YAK1 (Dual specificity protein kinase YAK1 homolog) in Arabidopsis thaliana

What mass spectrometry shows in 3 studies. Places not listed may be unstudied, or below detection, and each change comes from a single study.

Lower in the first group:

carbon starvation vs control with carbon [Arabidopsis thaliana Col-0 plants]: 2.2x (n=4)
carbon starvation vs control with carbon, in atg7 knockout [Arabidopsis thaliana plants]: 1.7x (n=4)
carbon starvation vs control with carbon, in atg8 nine-gene mutant [Arabidopsis thaliana plants]: 2.2x (n=4)

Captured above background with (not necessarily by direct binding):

PNET1-TurboID pull-down vs wild type [streptavidin pull-downs of biotinylated proteins from 4-day-old Arabidopsis thaliana seedlings]: quantified only in PNET1-TurboID (n=2)
Turbo-FMT pull-down vs Turbo-YFP pull-down [streptavidin pull-downs of biotinylated proteins from Arabidopsis thaliana seedlings]: 3x (n=3)